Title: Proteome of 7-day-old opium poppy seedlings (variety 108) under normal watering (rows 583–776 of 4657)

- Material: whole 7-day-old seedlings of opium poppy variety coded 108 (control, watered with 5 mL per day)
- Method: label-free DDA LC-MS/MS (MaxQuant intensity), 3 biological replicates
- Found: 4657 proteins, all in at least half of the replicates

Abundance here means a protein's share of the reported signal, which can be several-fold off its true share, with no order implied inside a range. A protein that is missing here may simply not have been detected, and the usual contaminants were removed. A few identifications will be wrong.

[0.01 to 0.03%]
- C5167_000466 Ig-like domain-containing protein
- C5167_000710 Bulb-type lectin domain-containing protein
- C5167_000767 Phosphogluconate dehydrogenase (NADP(+)-dependent, decarboxylating)
- C5167_001130 T-complex protein 1 subunit gamma
- C5167_001351 K Homology domain-containing protein
- C5167_001398 Peptidylprolyl isomerase
- C5167_001742 Eukaryotic translation initiation factor 3 subunit I
- C5167_001792 Uncharacterized protein
- C5167_001841 Magnesium-chelatase subunit ChlD, chloroplastic
- C5167_002420 Large ribosomal subunit protein uL6 alpha-beta domain-containing protein
- C5167_002917 PsbP domain-containing protein
- C5167_003045 Isocitrate dehydrogenase
- C5167_003733 Lipocln_cytosolic_FA-bd_dom domain-containing protein
- C5167_003887 Lipoxygenase
- C5167_004683 RmlD_sub_bind domain-containing protein
- C5167_004873 Subtilisin-like protease
- C5167_005179 TPR_REGION domain-containing protein
- C5167_005199 Peptidase_M3 domain-containing protein
- C5167_005317 Ribosomal_L16 domain-containing protein
- C5167_005528 phosphoethanolamine N-methyltransferase
- C5167_006005 Uncharacterized protein
- C5167_006466 Carbonic anhydrase
- C5167_006940 Pyruvate dehydrogenase E1 component subunit beta
- C5167_008259 PLAT domain-containing protein
- C5167_008297 AAI domain-containing protein
- C5167_008306 Inositol-3-phosphate synthase
- C5167_009203 Usp domain-containing protein
- C5167_009497 Uncharacterized protein
- C5167_009575 Acetyl-CoA C-acetyltransferase
- C5167_009649 Uncharacterized protein
- C5167_009901 Ribosomal_S17_N domain-containing protein
- C5167_010103 RRM domain-containing protein
- C5167_010507 Glutathione transferase
- C5167_010593 Polyadenylate-binding protein
- C5167_010704 Subtilisin-like protease SBT1.7
- C5167_010715 Succinate dehydrogenase [ubiquinone] flavoprotein subunit, mitochondrial
- C5167_010762 NAD(P)-bd_dom domain-containing protein
- C5167_011301 Plasma membrane-associated cation-binding protein 1
- C5167_011588 Glutathione transferase
- C5167_012332 Cytochrome c domain-containing protein
- C5167_012499 S5 DRBM domain-containing protein
- C5167_012542 NADH-cytochrome b5 reductase
- C5167_013018 MPN domain-containing protein
- C5167_013150 GrpE protein homolog
- C5167_013226 Ribosomal protein L13
- C5167_013227 Citrate synthase
- C5167_013470 Branched-chain-amino-acid aminotransferase
- C5167_013495 Proteasome subunit beta
- C5167_014055 Uncharacterized protein
- C5167_014063 Peptidyl-prolyl cis-trans isomerase
- C5167_014236 DUF3700 domain-containing protein
- C5167_014259 Glutaredoxin-dependent peroxiredoxin
- C5167_014352 NAD(P)-bd_dom domain-containing protein
- C5167_014983 Uncharacterized protein
- C5167_015041 RNA helicase
- C5167_015150 W2 domain-containing protein
- C5167_015165 Uncharacterized protein
- C5167_015231 Aldo_ket_red domain-containing protein
- C5167_015429 Thylakoid lumenal 17.4 kDa protein, chloroplastic
- C5167_017061 Protein disulfide-isomerase
- C5167_017101 Usp domain-containing protein
- C5167_017152 PsbP domain-containing protein
- C5167_017245 Protoporphyrinogen oxidase
- C5167_017398 Histone H2A
- C5167_017486 Cytochrome P450
- C5167_017496 Arginyl-tRNA synthetase
- C5167_017955 Aminopeptidase
- C5167_018081 Chlorophyll a-b binding protein, chloroplastic
- C5167_018225 NADH:ubiquinone oxidoreductase intermediate-associated protein 30 domain-containing protein
- C5167_018813 Peptidase C14 caspase domain-containing protein
- C5167_018823 Phosphoribulokinase/uridine kinase domain-containing protein
- C5167_019023 AAA domain-containing protein
- C5167_019062 Fe2OG dioxygenase domain-containing protein
- C5167_019143 KOW domain-containing protein
- C5167_019263 60S ribosomal protein L38
- C5167_019660 Probable 6-phosphogluconolactonase
- C5167_019693 Aconitase_C domain-containing protein
- C5167_019893 NADH:flavin oxidoreductase/NADH oxidase N-terminal domain-containing protein
- C5167_020126 Serine hydroxymethyltransferase
- C5167_020542 Adenylyl cyclase-associated protein
- C5167_020625 Uncharacterized protein
- C5167_020762 40S ribosomal protein S24
- C5167_020972 TCTP domain-containing protein
- C5167_021134 Germin-like protein
- C5167_021167 Ferredoxin--NADP reductase, chloroplastic
- C5167_021331 Chlorophyll a-b binding protein, chloroplastic
- C5167_021964 AAI domain-containing protein
- C5167_022180 Proteasome subunit beta
- C5167_022911 30S ribosomal protein 3, chloroplastic
- C5167_023796 MBD domain-containing protein
- C5167_024187 H15 domain-containing protein
- C5167_024245 LisH domain-containing protein
- C5167_024457 Aspartokinase
- C5167_024509 ATP-dependent Clp protease proteolytic subunit
- C5167_024622 Peptidase A1 domain-containing protein
- C5167_024652 Glucose-6-phosphate isomerase
- C5167_024825 Germin-like protein
- C5167_025735 Peptidase A1 domain-containing protein
- C5167_025817 V-type proton ATPase subunit H
- C5167_031468 RNA helicase
- C5167_032031 Glutamate--cysteine ligase
- C5167_032135 Peptidase A1 domain-containing protein
- C5167_032165 Phosphoenolpyruvate carboxylase
- C5167_032343 Uncharacterized protein
- C5167_032394 Uncharacterized protein
- C5167_032413 Low-density receptor-like protein
- C5167_032436 Aspartate carbamoyltransferase
- C5167_032447 Uncharacterized protein
- C5167_032690 Ribosom_S30AE_C domain-containing protein
- C5167_032815 AAA domain-containing protein
- C5167_033224 Peptidase A1 domain-containing protein
- C5167_033360 Calmodulin
- C5167_033402 Thylakoid membrane protein slr0575
- C5167_033415 Ubiquitin receptor RAD23
- C5167_033460 60S acidic ribosomal protein P1
- C5167_033532 Chorismate synthase
- C5167_033564 Cytochrome b5 heme-binding domain-containing protein
- C5167_033672 Lactoylglutathione lyase
- C5167_033783 Expansin
- C5167_034106 Puromycin-sensitive aminopeptidase
- C5167_034239 Uroporphyrinogen decarboxylase
- C5167_034271 Ribosomal protein L11 C-terminal domain-containing protein
- C5167_034589 Succinate--CoA ligase
- C5167_034639 Glutamine synthetase
- C5167_034740 FeThRed_A domain-containing protein
- C5167_034844 MAR-binding filament-like protein 1-1
- C5167_035137 PsbP domain-containing protein
- C5167_035140 Ribosomal_L18e/L15P domain-containing protein
- C5167_035155 RRM domain-containing protein
- C5167_036390 14_3_3 domain-containing protein
- C5167_036708 Cytochrome c domain-containing protein
- C5167_036818 OBG-type G domain-containing protein
- C5167_036878 ATP synthase delta chain, chloroplastic
- C5167_037113 40S ribosomal protein S27
- C5167_037179 Lysine--tRNA ligase
- C5167_037651 Coatomer subunit alpha
- C5167_037656 V-type proton ATPase subunit a
- C5167_037714 H15 domain-containing protein
- C5167_037923 T-complex protein 1 subunit eta
- C5167_038005 CCT-beta
- C5167_038195 Coatomer subunit gamma
- C5167_038689 Ubiquitin-like domain-containing protein
- C5167_039072 Inositol-1-monophosphatase
- C5167_039187 Dihydrolipoyllysine-residue succinyltransferase
- C5167_039660 Rhodanese domain-containing protein
- C5167_040159 Peptidylprolyl isomerase
- C5167_040427 Fibrillarin
- C5167_040684 DUF538 domain-containing protein
- C5167_040859 Outer envelope pore protein 37, chloroplastic
- C5167_041040 4a-hydroxytetrahydrobiopterin dehydratase
- C5167_042476 Eukaryotic translation initiation factor 3 subunit G
- C5167_042716 NTP_transferase domain-containing protein
- C5167_042871 NmrA domain-containing protein
- C5167_042941 Protein disulfide-isomerase
- C5167_042991 Uncharacterized protein
- C5167_043203 Prohibitin
- C5167_043804 TOG domain-containing protein
- C5167_043882 Elongation factor Tu
- C5167_044054 3-isopropylmalate dehydratase
- C5167_044122 K Homology domain-containing protein
- C5167_044614 Acetyltransferase component of pyruvate dehydrogenase complex
- C5167_045011 Ribosomal_L14e domain-containing protein
- C5167_045391 AAA domain-containing protein
- C5167_045546 26S proteasome non-ATPase regulatory subunit 2 homolog
- C5167_045691 Polynucleotide phosphorylase 1
- C5167_045796 Annexin
- C5167_046239 diaminopimelate decarboxylase
- C5167_046425 V-type proton ATPase subunit G
- C5167_046742 Osmotin-like protein
- C5167_046750 RRM domain-containing protein
- C5167_046965 Uncharacterized protein
- C5167_047075 Proliferating cell nuclear antigen
- C5167_047114 Uncharacterized protein
- C5167_047174 30S ribosomal protein S31, chloroplastic
- C5167_047262 AIG1-type G domain-containing protein
- C5167_047311 Peptidase_M24 domain-containing protein
- C5167_047394 Nucleoid-associated protein
- C5167_047537 Bet_v_1 domain-containing protein
- C5167_047572 Dynamin-type G domain-containing protein
- C5167_047860 Peroxidase
- C5167_048218 glutathione transferase
- C5167_048354 Carbamoyl-phosphate synthase (glutamine-hydrolyzing)
- C5167_048468 Phosphomannomutase
- C5167_048860 Uncharacterized protein
- C5167_049188 D-3-phosphoglycerate dehydrogenase
- C5167_049313 Rhodanese domain-containing protein
- C5167_049386 NAC-A/B domain-containing protein
- C5167_049607 Mitochondrial carnitine/acylcarnitine carrier-like protein
- C5167_049934 KOW domain-containing protein
- C5167_049997 ATP-dependent Clp protease proteolytic subunit
- C5167_050044 PCI domain-containing protein
- C5167_050093 3-oxoacyl-[acyl-carrier-protein] reductase
- C5167_050147 Proteasome subunit beta
- C5167_050468 ATP-dependent Clp protease proteolytic subunit